Title: Homo sapiens ANKRD20A12P – Putative ankyrin repeat domain-containing protein 20A12 pseudogene [Q8NF67]

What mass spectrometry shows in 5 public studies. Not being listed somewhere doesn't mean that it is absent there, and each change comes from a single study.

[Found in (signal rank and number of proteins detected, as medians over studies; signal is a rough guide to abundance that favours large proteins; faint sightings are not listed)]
Huh7 cells (Homo sapiens with Severe acute respiratory syndrome coronavirus 2)	rank 2200 of 4200 (1 study)
RC-K8 cells	rank 4000 of 7800 (1 study)

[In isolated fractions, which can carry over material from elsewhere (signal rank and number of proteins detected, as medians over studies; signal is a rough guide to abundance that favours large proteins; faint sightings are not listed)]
MCF-12F cells, mitochondria	rank 290 of 2100 (1 study)

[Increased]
ATP6V1E1 knockdown vs non-targeting control — lysosomes isolated by Lyso-IP from human K562 CRISPRi cells (total lysosomal extract) — 1.8-fold (n=3)
CTCF degradation by IAA (48 h) vs untreated — human SEM B-cell acute lymphoblastic leukemia cells carrying an auxin-inducible degron on CTCF — 1.6-fold (n=3)

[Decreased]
MYLIP knockdown vs non-targeting control — lysosomes isolated by Lyso-IP from human K562 CRISPRi cells (total lysosomal extract) — 1.4-fold (n=3)